**Wound-induced basic protein (At3g07230) in Arabidopsis thaliana**

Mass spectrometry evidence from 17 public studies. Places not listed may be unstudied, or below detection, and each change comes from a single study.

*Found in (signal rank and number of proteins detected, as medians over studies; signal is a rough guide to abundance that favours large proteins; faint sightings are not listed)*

- cultured cells	no. 940 of 5100 (2 studies, 810 to 1100)
- dry seed	no. 740 of 2800 (1 study)
- cell suspension culture	no. 1300 of 4800 (1 study)
- seedling	no. 1700 of 5600 (6 studies, 450 to 3400)
- whole plant	no. 1600 of 4600 (3 studies, 1100 to 2400)
- root	no. 2500 of 7600 (3 studies, 2000 to 4200)
- shoot	no. 2300 of 6100 (2 studies, 2200 to 2400)
- leaf	no. 2000 of 3300 (2 studies, 1600 to 2400)

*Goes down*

- Arabidopsis thaliana Col-0 plants; nitrogen starvation vs control with nitrogen: 1.7x (n=4)
- Arabidopsis thaliana plants; nitrogen starvation vs control with nitrogen, in atg5 knockout: 2x (n=4)
- Arabidopsis thaliana plants; nitrogen starvation vs control with nitrogen, in atg8 nine-gene mutant: 1.7x (n=4)